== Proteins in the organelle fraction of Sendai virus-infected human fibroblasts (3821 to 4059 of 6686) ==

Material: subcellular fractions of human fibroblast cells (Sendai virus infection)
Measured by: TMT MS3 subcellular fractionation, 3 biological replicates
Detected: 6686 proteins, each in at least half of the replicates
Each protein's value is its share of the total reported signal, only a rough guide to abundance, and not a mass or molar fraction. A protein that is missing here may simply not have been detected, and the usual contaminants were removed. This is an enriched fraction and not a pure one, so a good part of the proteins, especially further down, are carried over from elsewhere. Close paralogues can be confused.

NBN – Nibrin [O60934]; 53 ppm, usual location: nucleus and chromosome
TSPAN31 – Tetraspanin-31 [Q12999]; 53 ppm, usual location: membrane
GRAMD1A – Protein Aster-A [Q96CP6]; 53 ppm, usual location: endoplasmic reticulum and cell membrane
ARMC8 – Armadillo repeat-containing protein 8 [Q8IUR7]; 53 ppm, usual location: nucleus and cytoplasm
WIPI2 – WD repeat domain phosphoinositide-interacting protein 2 [Q9Y4P8]; 53 ppm, usual location: preautophagosomal structure membrane
TBL3 – Transducin beta-like protein 3 [Q12788]; 53 ppm, usual location: nucleus and nucleolus
BET1L – BET1-like protein [Q9NYM9]; 53 ppm, usual location: Golgi
LZTS2 – Leucine zipper putative tumor suppressor 2 [Q9BRK4]; 53 ppm, usual location: cytoplasm and cytoskeleton
SETX – Probable helicase senataxin [Q7Z333]; 53 ppm, usual location: nucleus and nucleoplasm
SORD – Sorbitol dehydrogenase [Q00796]; 53 ppm, usual location: mitochondrion and cell projection
PVR – Poliovirus receptor [P15151]; 53 ppm, usual location: cell membrane and secreted
LRRC41 – Leucine-rich repeat-containing protein 41 [Q15345]; 53 ppm
ACTL6A – Actin-like protein 6A [O96019]; 53 ppm, usual location: nucleus
WDR26 – WD repeat-containing protein 26 [Q9H7D7]; 53 ppm, usual location: cytoplasm and nucleus
ZSWIM8 – Zinc finger SWIM domain-containing protein 8 [A7E2V4]; 53 ppm, usual location: cytoplasm and cytosol
COLEC12 – Collectin-12 [Q5KU26]; 53 ppm, usual location: membrane
AGPAT4 – 1-acyl-sn-glycerol-3-phosphate acyltransferase delta [Q9NRZ5]; 53 ppm, usual location: endoplasmic reticulum
PMM2 – Phosphomannomutase 2 [O15305]; 53 ppm, usual location: cytoplasm
WIPF2 – WAS/WASL-interacting protein family member 2 [Q8TF74]; 53 ppm, usual location: cytoplasm and cytoskeleton
EBNA1BP2 – Probable rRNA-processing protein EBP2 [Q99848]; 53 ppm, usual location: nucleus and nucleolus
PTGES3 – Prostaglandin E synthase 3 [Q15185]; 53 ppm, usual location: cytoplasm
AKR7A2 – Aflatoxin B1 aldehyde reductase member 2 [O43488]; 53 ppm, usual location: mitochondrion and Golgi
KIF3B – Kinesin-like protein KIF3B [O15066]; 53 ppm, usual location: cytoplasm and cytoskeleton
NCOA4 – Nuclear receptor coactivator 4 [Q13772]; 53 ppm, usual location: cytoplasmic vesicle and autophagosome
ARMC6 – Armadillo repeat-containing protein 6 [Q6NXE6]; 53 ppm
IRF2BPL – Probable E3 ubiquitin-protein ligase IRF2BPL [Q9H1B7]; 53 ppm, usual location: nucleus
NT5C2 – Cytosolic purine 5'-nucleotidase [P49902]; 53 ppm, usual location: cytoplasm and cytosol
SPG21 – Maspardin [Q9NZD8]; 53 ppm, usual location: cytoplasm and cytosol
NUDCD3 – NudC domain-containing protein 3 [Q8IVD9]; 52 ppm
SNX33 – Sorting nexin-33 [Q8WV41]; 52 ppm, usual location: cytoplasm and cytosol
ANTXR1 – Anthrax toxin receptor 1 [Q9H6X2]; 52 ppm, usual location: cell membrane and cell projection
IRAK4 – Interleukin-1 receptor-associated kinase 4 [Q9NWZ3]; 52 ppm, usual location: cytoplasm
UBTD2 – Ubiquitin domain-containing protein 2 [Q8WUN7]; 52 ppm, usual location: cytoplasm
COL8A1 – Collagen alpha-1(VIII) chain [P27658]; 52 ppm, usual location: secreted and extracellular space
GNAI1 – Guanine nucleotide-binding protein G(i) subunit alpha-1 [P63096]; 52 ppm, usual location: nucleus and cytoplasm
TOPBP1 – DNA topoisomerase 2-binding protein 1 [Q92547]; 52 ppm, usual location: nucleus and chromosome
CCBE1 – Collagen and calcium-binding EGF domain-containing protein 1 [Q6UXH8]; 52 ppm, usual location: secreted
ARRB2 – Beta-arrestin-2 [P32121]; 52 ppm, usual location: cytoplasm and nucleus
FAM111B – Serine protease FAM111B [Q6SJ93]; 52 ppm
LARP1B – La-related protein 1B [Q659C4]; 52 ppm
CSTF3 – Cleavage stimulation factor subunit 3 [Q12996]; 52 ppm, usual location: nucleus
GJA1 – Gap junction alpha-1 protein [P17302]; 52 ppm, usual location: cell membrane and cell junction
PSMB8 – Proteasome subunit beta type-8 [P28062]; 52 ppm, usual location: cytoplasm and nucleus
SH3BGRL3 – SH3 domain-binding glutamic acid-rich-like protein 3 [Q9H299]; 52 ppm, usual location: cytoplasm and cytosol
PRIM1 – DNA primase small subunit [P49642]; 52 ppm
CST3 – Cystatin-C [P01034]; 52 ppm, usual location: secreted
LRIG3 – Leucine-rich repeats and immunoglobulin-like domains protein 3 [Q6UXM1]; 52 ppm, usual location: cell membrane and cytoplasmic vesicle membrane
TIMM10B – Mitochondrial import inner membrane translocase subunit Tim10 B [Q9Y5J6]; 52 ppm, usual location: mitochondrion
MVD – Diphosphomevalonate decarboxylase [P53602]; 52 ppm, usual location: cytoplasm
MSTO1 – Protein misato homolog 1 [Q9BUK6]; 52 ppm, usual location: mitochondrion and cytoplasm
LPAR1 – Lysophosphatidic acid receptor 1 [Q92633]; 52 ppm, usual location: cell surface and cell membrane
TRAFD1 – TRAF-type zinc finger domain-containing protein 1 [O14545]; 52 ppm
EPHB4 – Ephrin type-B receptor 4 [P54760]; 52 ppm, usual location: cell membrane
PIK3R1 – Phosphatidylinositol 3-kinase regulatory subunit alpha [P27986]; 52 ppm
AURKB – Aurora kinase B [Q96GD4]; 52 ppm, usual location: nucleus and chromosome
ANAPC5 – Anaphase-promoting complex subunit 5 [Q9UJX4]; 52 ppm, usual location: nucleus and cytoplasm
C1orf198 – Uncharacterized protein C1orf198 [Q9H425]; 52 ppm, usual location: cytoplasm
TRIAP1 – TP53-regulated inhibitor of apoptosis 1 [O43715]; 52 ppm, usual location: mitochondrion
WTAP – Pre-mRNA-splicing regulator WTAP [Q15007]; 52 ppm, usual location: nucleus and nucleoplasm
ZFP36L2 – mRNA decay activator protein ZFP36L2 [P47974]; 52 ppm, usual location: nucleus and cytoplasm
WIZ – Protein Wiz [O95785]; 52 ppm, usual location: nucleus
EVI5 – Ecotropic viral integration site 5 protein homolog [O60447]; 52 ppm, usual location: nucleus and cytoplasm
ITGBL1 – Integrin beta-like protein 1 [O95965]; 52 ppm, usual location: secreted
OLFML3 – Olfactomedin-like protein 3 [Q9NRN5]; 52 ppm, usual location: secreted
SMAP1 – Stromal membrane-associated protein 1 [Q8IYB5]; 52 ppm, usual location: cell membrane
MTHFS – 5-formyltetrahydrofolate cyclo-ligase [P49914]; 52 ppm, usual location: cytoplasm
RPUSD4 – Pseudouridylate synthase RPUSD4, mitochondrial [Q96CM3]; 52 ppm, usual location: mitochondrion and nucleus
NAA30 – N-alpha-acetyltransferase 30 [Q147X3]; 52 ppm, usual location: cytoplasm and nucleus
TFIP11 – Tuftelin-interacting protein 11 [Q9UBB9]; 52 ppm, usual location: cytoplasm and nucleus
OSTC – Oligosaccharyltransferase complex subunit OSTC [Q9NRP0]; 52 ppm, usual location: endoplasmic reticulum and membrane
STX2 – Syntaxin-2 [P32856]; 52 ppm, usual location: membrane
LAS1L – Ribosomal biogenesis protein LAS1L [Q9Y4W2]; 52 ppm, usual location: nucleus and nucleolus
SLC4A1AP – Kanadaptin [Q9BWU0]; 52 ppm, usual location: nucleus and cytoplasm
LMCD1 – LIM and cysteine-rich domains protein 1 [Q9NZU5]; 52 ppm, usual location: cytoplasm and nucleus
C3 – Complement C3 [P01024]; 52 ppm, usual location: secreted and cell surface
TCAF2 – TRPM8 channel-associated factor 2 [A6NFQ2]; 51 ppm, usual location: cell membrane
EIF6 – Eukaryotic translation initiation factor 6 [P56537]; 51 ppm, usual location: cytoplasm and nucleus
PSMG1 – Proteasome assembly chaperone 1 [O95456]; 51 ppm, usual location: cytoplasm and endoplasmic reticulum
PPP3R1 – Calcineurin subunit B type 1 [P63098]; 51 ppm, usual location: cytoplasm and cytosol
ZDHHC17 – Palmitoyltransferase ZDHHC17 [Q8IUH5]; 51 ppm, usual location: Golgi and cytoplasmic vesicle membrane
FAM83D – Protein FAM83D [Q9H4H8]; 51 ppm, usual location: cytoplasm and cytoskeleton
PLCH1 – 1-phosphatidylinositol 4,5-bisphosphate phosphodiesterase eta-1 [Q4KWH8]; 51 ppm, usual location: cytoplasm and membrane
GTF2B – Transcription initiation factor IIB [Q00403]; 51 ppm, usual location: nucleus and chromosome
RASSF8 – Ras association domain-containing protein 8 [Q8NHQ8]; 51 ppm
SMU1 – WD40 repeat-containing protein SMU1 [Q2TAY7]; 51 ppm, usual location: cytoplasm and nucleus
TRAF5 – TNF receptor-associated factor 5 [O00463]; 51 ppm, usual location: cytoplasm and cytosol
DDX10 – Probable ATP-dependent RNA helicase DDX10 [Q13206]; 51 ppm, usual location: cytoplasm and nucleus
FABP5 – Fatty acid-binding protein 5 [Q01469]; 51 ppm, usual location: cytoplasm and nucleus
PPWD1 – Peptidylprolyl isomerase domain and WD repeat-containing protein 1 [Q96BP3]; 51 ppm, usual location: nucleus
RBM27 – RNA-binding protein 27 [Q9P2N5]; 51 ppm, usual location: cytoplasm and nucleus
PDE5A – cGMP-specific 3',5'-cyclic phosphodiesterase [O76074]; 51 ppm
KATNB1 – Katanin p80 WD40 repeat-containing subunit B1 [Q9BVA0]; 51 ppm, usual location: cytoplasm and cytoskeleton
IFT20 – Intraflagellar transport protein 20 homolog [Q8IY31]; 51 ppm, usual location: Golgi and cytoplasm
TMX4 – Thioredoxin-related transmembrane protein 4 [Q9H1E5]; 51 ppm, usual location: nucleus and endoplasmic reticulum
UQCC1 – Ubiquinol-cytochrome c reductase complex assembly factor 1 [Q9NVA1]; 51 ppm, usual location: mitochondrion and cytoplasmic vesicle
TIA1 – Cytotoxic granule associated RNA binding protein TIA1 [P31483]; 51 ppm, usual location: nucleus and cytoplasm
CEP63 – Centrosomal protein of 63 kDa [Q96MT8]; 51 ppm, usual location: cytoplasm and cytoskeleton
GSDMD – Gasdermin-D [P57764]; 51 ppm, usual location: cytoplasm and cytosol
ANKS1A – Ankyrin repeat and SAM domain-containing protein 1A [Q92625]; 51 ppm, usual location: cytoplasm and cell projection
COPS7A – COP9 signalosome complex subunit 7a [Q9UBW8]; 51 ppm, usual location: cytoplasm and nucleus
LRP1B – Low-density lipoprotein receptor-related protein 1B [Q9NZR2]; 51 ppm, usual location: membrane
TCF20 – Transcription factor 20 [Q9UGU0]; 51 ppm, usual location: nucleus
SLC9A7 – Sodium/hydrogen exchanger 7 [Q96T83]; 51 ppm, usual location: Golgi and recycling endosome membrane
PLD1 – Phospholipase D1 [Q13393]; 51 ppm, usual location: cytoplasm and perinuclear region
NAA40 – N-alpha-acetyltransferase 40 [Q86UY6]; 51 ppm, usual location: cytoplasm and nucleus
CNOT8 – CCR4-NOT transcription complex subunit 8 [Q9UFF9]; 51 ppm, usual location: cytoplasm and nucleus
UBR2 – E3 ubiquitin-protein ligase UBR2 [Q8IWV8]; 51 ppm, usual location: nucleus and chromosome
LDAH – Lipid droplet-associated hydrolase [Q9H6V9]; 51 ppm, usual location: lipid droplet and endoplasmic reticulum
CDC16 – Cell division cycle protein 16 homolog [Q13042]; 51 ppm, usual location: cytoplasm and cytoskeleton
PWP1 – Periodic tryptophan protein 1 homolog [Q13610]; 51 ppm, usual location: nucleus and nucleolus
GALK2 – N-acetylgalactosamine kinase [Q01415]; 51 ppm
FARS2 – Phenylalanine--tRNA ligase, mitochondrial [O95363]; 51 ppm, usual location: mitochondrion
UTP15 – U3 small nucleolar RNA-associated protein 15 homolog [Q8TED0]; 51 ppm, usual location: nucleus and nucleolus
AACS – Acetoacetyl-CoA synthetase [Q86V21]; 51 ppm, usual location: cytoplasm and cytosol
RRP1 – Ribosomal RNA processing protein 1 homolog A [P56182]; 51 ppm, usual location: nucleus and nucleolus
SPRYD4 – SPRY domain-containing protein 4 [Q8WW59]; 51 ppm
SBF2 – Myotubularin-related protein 13 [Q86WG5]; 51 ppm, usual location: cytoplasm and perinuclear region
DDX56 – Probable ATP-dependent RNA helicase DDX56 [Q9NY93]; 51 ppm, usual location: nucleus and nucleolus
THADA – tRNA (32-2'-O)-methyltransferase regulator THADA [Q6YHU6]; 51 ppm
SSH1 – Protein phosphatase Slingshot homolog 1 [Q8WYL5]; 50 ppm, usual location: cytoplasm and cytoskeleton
MCEE – Methylmalonyl-CoA epimerase, mitochondrial [Q96PE7]; 50 ppm, usual location: mitochondrion
KRAS – GTPase KRas [P01116]; 50 ppm, usual location: cell membrane and endomembrane system
HAUS3 – HAUS augmin-like complex subunit 3 [Q68CZ6]; 50 ppm, usual location: cytoplasm and cytoskeleton
CAMK4 – Calcium/calmodulin-dependent protein kinase type IV [Q16566]; 50 ppm, usual location: cytoplasm and nucleus
SCO1 – Protein SCO1 homolog, mitochondrial [O75880]; 50 ppm, usual location: mitochondrion
RFLNB – Refilin-B [Q8N5W9]; 50 ppm, usual location: cytoplasm and cytoskeleton
ACOT8 – Acyl-coenzyme A thioesterase 8 [O14734]; 50 ppm, usual location: peroxisome
GRK2 – Beta-adrenergic receptor kinase 1 [P25098]; 50 ppm, usual location: cytoplasm and cell membrane
CLEC16A – Protein CLEC16A [Q2KHT3]; 50 ppm, usual location: endosome membrane and lysosome
GLYR1 – Cytokine-like nuclear factor N-PAC [Q49A26]; 50 ppm, usual location: nucleus and chromosome
SMURF1 – E3 ubiquitin-protein ligase SMURF1 [Q9HCE7]; 50 ppm, usual location: cytoplasm and cell membrane
BIRC2 – Baculoviral IAP repeat-containing protein 2 [Q13490]; 50 ppm, usual location: cytoplasm and nucleus
PSMB4 – Proteasome subunit beta type-4 [P28070]; 50 ppm, usual location: cytoplasm and nucleus
INCENP – Inner centromere protein [Q9NQS7]; 50 ppm, usual location: nucleus and chromosome
RAPGEF1 – Rap guanine nucleotide exchange factor 1 [Q13905]; 50 ppm, usual location: early endosome
NEK4 – Serine/threonine-protein kinase Nek4 [P51957]; 50 ppm, usual location: cell projection and cilium
TIMP1 – Metalloproteinase inhibitor 1 [P01033]; 50 ppm, usual location: secreted
GTF2E2 – Transcription initiation factor IIE subunit beta [P29084]; 50 ppm, usual location: nucleus
OSBPL11 – Oxysterol-binding protein-related protein 11 [Q9BXB4]; 50 ppm, usual location: late endosome membrane and Golgi
ERH – Enhancer of rudimentary homolog [P84090]; 50 ppm, usual location: nucleus
SLC31A1 – High affinity copper uptake protein 1 [O15431]; 50 ppm, usual location: cell membrane and early endosome membrane
ZWILCH – Protein zwilch homolog [Q9H900]; 50 ppm, usual location: chromosome and centromere
BCAS3 – BCAS3 microtubule associated cell migration factor [Q9H6U6]; 50 ppm, usual location: nucleus and cytoplasm
MRPS21 – Small ribosomal subunit protein bS21m [P82921]; 50 ppm, usual location: mitochondrion
ABCD1 – ATP-binding cassette sub-family D member 1 [P33897]; 50 ppm, usual location: peroxisome and mitochondrion
ERCC2 – General transcription and DNA repair factor IIH helicase subunit XPD [P18074]; 50 ppm, usual location: nucleus and cytoplasm
SIDT2 – SID1 transmembrane family member 2 [Q8NBJ9]; 50 ppm, usual location: lysosome and cell membrane
DESI2 – Deubiquitinase DESI2 [Q9BSY9]; 50 ppm, usual location: cytoplasm
RELA – Transcription factor p65 [Q04206]; 50 ppm, usual location: nucleus and cytoplasm
CTDP1 – RNA polymerase II subunit A C-terminal domain phosphatase [Q9Y5B0]; 50 ppm, usual location: nucleus and cytoplasm
CARD19 – Caspase recruitment domain-containing protein 19 [Q96LW7]; 50 ppm, usual location: nucleus and endoplasmic reticulum
MLYCD – Malonyl-CoA decarboxylase, mitochondrial [O95822]; 50 ppm, usual location: cytoplasm and mitochondrion
GATC – Glutamyl-tRNA(Gln) amidotransferase subunit C, mitochondrial [O43716]; 50 ppm, usual location: mitochondrion
FAM234B – Protein FAM234B [A2RU67]; 50 ppm, usual location: membrane and Golgi
PSMB2 – Proteasome subunit beta type-2 [P49721]; 50 ppm, usual location: cytoplasm and nucleus
RSBN1L – Lysine-specific demethylase RSBN1L [Q6PCB5]; 50 ppm, usual location: nucleus
BRK1 – Protein BRICK1 [Q8WUW1]; 50 ppm, usual location: cytoplasm and cytoskeleton
STIM2 – Stromal interaction molecule 2 [Q9P246]; 50 ppm, usual location: endoplasmic reticulum
MPDZ – Multiple PDZ domain protein [O75970]; 50 ppm, usual location: cell membrane and apical cell membrane
INTS13 – Integrator complex subunit 13 [Q9NVM9]; 50 ppm, usual location: nucleus and cytoplasm
PUM3 – Pumilio homolog 3 [Q15397]; 49 ppm, usual location: nucleus and nucleolus
AFTPH – Aftiphilin [Q6ULP2]; 49 ppm, usual location: cytoplasm and perinuclear region
RPS6KC1 – Ribosomal protein S6 kinase delta-1 [Q96S38]; 49 ppm, usual location: cytoplasm and membrane
SYNC – Syncoilin [Q9H7C4]; 49 ppm, usual location: cytoplasm and perinuclear region
AK1 – Adenylate kinase isoenzyme 1 [P00568]; 49 ppm, usual location: cytoplasm
PLEKHO1 – Pleckstrin homology domain-containing family O member 1 [Q53GL0]; 49 ppm, usual location: cell membrane and nucleus
CMTM3 – CKLF-like MARVEL transmembrane domain-containing protein 3 [Q96MX0]; 49 ppm, usual location: membrane
RAB27A – Ras-related protein Rab-27A [P51159]; 49 ppm, usual location: membrane and melanosome
PNKP – Bifunctional polynucleotide phosphatase/kinase [Q96T60]; 49 ppm, usual location: nucleus and chromosome
LCLAT1 – Lysocardiolipin acyltransferase 1 [Q6UWP7]; 49 ppm, usual location: endoplasmic reticulum
SNX25 – Sorting nexin-25 [Q9H3E2]; 49 ppm, usual location: endosome membrane
ATPAF1 – ATP synthase mitochondrial F1 complex assembly factor 1 [Q5TC12]; 49 ppm, usual location: mitochondrion
PRKG1 – cGMP-dependent protein kinase 1 [Q13976]; 49 ppm, usual location: cytoplasm
CASKIN2 – Caskin-2 [Q8WXE0]; 49 ppm, usual location: cytoplasm
IPO11 – Importin-11 [Q9UI26]; 49 ppm, usual location: cytoplasm and nucleus
MPG – DNA-3-methyladenine glycosylase [P29372]; 49 ppm, usual location: cytoplasm and mitochondrion
TAX1BP3 – Tax1-binding protein 3 [O14907]; 49 ppm, usual location: cytoplasm and nucleus
FZD7 – Frizzled-7 [O75084]; 49 ppm, usual location: cell membrane and endosome membrane
PPP1R37 – Protein phosphatase 1 regulatory subunit 37 [O75864]; 49 ppm
PRKAR1B – cAMP-dependent protein kinase type I-beta regulatory subunit [P31321]; 49 ppm, usual location: cell membrane
C6orf89 – Bombesin receptor-activated protein C6orf89 [Q6UWU4]; 49 ppm, usual location: Golgi and midbody
CPSF7 – Cleavage and polyadenylation specificity factor subunit 7 [Q8N684]; 49 ppm, usual location: nucleus and cytoplasm
NELFB – Negative elongation factor B [Q8WX92]; 49 ppm, usual location: nucleus
SETD2 – Histone-lysine N-methyltransferase SETD2 [Q9BYW2]; 49 ppm, usual location: nucleus and chromosome
ANGPTL2 – Angiopoietin-related protein 2 [Q9UKU9]; 49 ppm, detected in 2 of 3, usual location: secreted
STAT5A – Signal transducer and activator of transcription 5A [P42229]; 49 ppm, usual location: cytoplasm and nucleus
PCDH18 – Protocadherin-18 [Q9HCL0]; 49 ppm, usual location: cell membrane
TRMT1L – tRNA (guanine(27)-N(2))-dimethyltransferase [Q7Z2T5]; 49 ppm, usual location: nucleus and nucleolus
GRB2 – Growth factor receptor-bound protein 2 [P62993]; 49 ppm, usual location: nucleus and cytoplasm
MRPL54 – Large ribosomal subunit protein mL54 [Q6P161]; 49 ppm, usual location: mitochondrion
OSBPL6 – Oxysterol-binding protein-related protein 6 [Q9BZF3]; 49 ppm, usual location: cytoplasm and cytosol
DHX33 – ATP-dependent RNA helicase DHX33 [Q9H6R0]; 49 ppm, usual location: nucleus and nucleolus
MATN2 – Matrilin-2 [O00339]; 49 ppm, usual location: secreted
PEX1 – Peroxisomal ATPase PEX1 [O43933]; 49 ppm, usual location: cytoplasm and cytosol
ABL2 – Tyrosine-protein kinase ABL2 [P42684]; 49 ppm, usual location: cytoplasm and cytoskeleton
ARL6IP1 – ADP-ribosylation factor-like protein 6-interacting protein 1 [Q15041]; 49 ppm, usual location: endomembrane system and endoplasmic reticulum
TNFRSF10B – Tumor necrosis factor receptor superfamily member 10B [O14763]; 49 ppm, usual location: membrane
KIF3A – Kinesin-like protein KIF3A [Q9Y496]; 49 ppm, usual location: cytoplasm and cytoskeleton
TRMT2A – tRNA (uracil-5-)-methyltransferase homolog A [Q8IZ69]; 49 ppm, usual location: cytoplasm and cytosol
ELOA – Elongin-A [Q14241]; 49 ppm, usual location: nucleus
R3HDM1 – R3H domain-containing protein 1 [Q15032]; 49 ppm
BCAM – Basal cell adhesion molecule [P50895]; 49 ppm, usual location: cell membrane
STK25 – Serine/threonine-protein kinase 25 [O00506]; 49 ppm, usual location: cytoplasm and Golgi
UROD – Uroporphyrinogen decarboxylase [P06132]; 49 ppm, usual location: cytoplasm and cytosol
MRPS2 – Small ribosomal subunit protein uS2m [Q9Y399]; 49 ppm, usual location: mitochondrion
NOL6 – Nucleolar protein 6 [Q9H6R4]; 49 ppm, usual location: nucleus and nucleolus
CEP43 – Centrosomal protein 43 [O95684]; 48 ppm, usual location: cytoplasm and cytoskeleton
FCHSD1 – F-BAR and double SH3 domains protein 1 [Q86WN1]; 48 ppm, usual location: cytoplasm and perikaryon
SECISBP2 – Selenocysteine insertion sequence-binding protein 2 [Q96T21]; 48 ppm, usual location: nucleus and mitochondrion
ARL15 – ADP-ribosylation factor-like protein 15 [Q9NXU5]; 48 ppm
BCS1L – Mitochondrial chaperone BCS1 [Q9Y276]; 48 ppm, usual location: mitochondrion
IKBKG – NF-kappa-B essential modulator [Q9Y6K9]; 48 ppm, usual location: cytoplasm and nucleus
ESF1 – ESF1 homolog [Q9H501]; 48 ppm, usual location: nucleus and nucleolus
KIF22 – Kinesin-like protein KIF22 [Q14807]; 48 ppm, usual location: nucleus and cytoplasm
SLC16A7 – Monocarboxylate transporter 2 [O60669]; 48 ppm, usual location: cell membrane and basolateral cell membrane
DKK1 – Dickkopf-related protein 1 [O94907]; 48 ppm, usual location: secreted
FAT4 – Protocadherin Fat 4 [Q6V0I7]; 48 ppm, usual location: membrane
XPC – DNA repair protein complementing XP-C cells [Q01831]; 48 ppm, usual location: nucleus and chromosome
ARL13B – ADP-ribosylation factor-like protein 13B [Q3SXY8]; 48 ppm, usual location: cell projection and cilium membrane
BUD31 – Protein BUD31 homolog [P41223]; 48 ppm, usual location: nucleus
FAM210A – Protein FAM210A [Q96ND0]; 48 ppm, usual location: membrane and mitochondrion
MGRN1 – E3 ubiquitin-protein ligase MGRN1 [O60291]; 48 ppm, usual location: early endosome and cytoplasm
UBE2L6 – Ubiquitin/ISG15-conjugating enzyme E2 L6 [O14933]; 48 ppm
LANCL1 – Glutathione S-transferase LANCL1 [O43813]; 48 ppm, usual location: cytoplasm and cell membrane
R3HCC1 – R3H and coiled-coil domain-containing protein 1 [Q9Y3T6]; 48 ppm
CHAMP1 – Chromosome alignment-maintaining phosphoprotein 1 [Q96JM3]; 48 ppm, usual location: nucleus and chromosome
PIH1D1 – PIH1 domain-containing protein 1 [Q9NWS0]; 48 ppm, usual location: nucleus
WDR47 – WD repeat-containing protein 47 [O94967]; 48 ppm, usual location: cytoplasm and cytoskeleton
HLA-E – HLA class I histocompatibility antigen, alpha chain E [P13747]; 48 ppm, usual location: cell membrane and Golgi
SOWAHC – Ankyrin repeat domain-containing protein SOWAHC [Q53LP3]; 48 ppm
AFF4 – AF4/FMR2 family member 4 [Q9UHB7]; 48 ppm, usual location: nucleus and chromosome
QDPR – Dihydropteridine reductase [P09417]; 48 ppm
GRB10 – Growth factor receptor-bound protein 10 [Q13322]; 48 ppm, usual location: cytoplasm
POLD2 – DNA polymerase delta subunit 2 [P49005]; 48 ppm, usual location: nucleus
IER3IP1 – Immediate early response 3-interacting protein 1 [Q9Y5U9]; 48 ppm, usual location: endoplasmic reticulum
MRPL30 – Large ribosomal subunit protein uL30m [Q8TCC3]; 48 ppm, usual location: mitochondrion
DHPS – Deoxyhypusine synthase [P49366]; 48 ppm
REXO2 – Oligoribonuclease, mitochondrial [Q9Y3B8]; 48 ppm, usual location: mitochondrion and cytoplasm
NOP16 – Nucleolar protein 16 [Q9Y3C1]; 48 ppm, usual location: nucleus and nucleolus